**dxs – 1-deoxy-D-xylulose-5-phosphate synthase, Akkermansia muciniphila [B2UMV1]**

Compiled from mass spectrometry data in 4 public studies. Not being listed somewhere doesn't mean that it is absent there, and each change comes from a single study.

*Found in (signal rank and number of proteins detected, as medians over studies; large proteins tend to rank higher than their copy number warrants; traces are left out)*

cultured cells	rank 550 of 1400 (3 studies, 420 to 850)

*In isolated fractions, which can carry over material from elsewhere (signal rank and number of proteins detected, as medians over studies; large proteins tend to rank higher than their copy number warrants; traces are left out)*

cultured cells, extracellular vesicles	rank 300 of 1200 (1 study)

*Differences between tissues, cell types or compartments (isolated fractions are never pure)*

extracellular vesicles vs EV-free supernatant [secreted fractions of Akkermansia muciniphila culture medium]: 5.4× higher (n=3)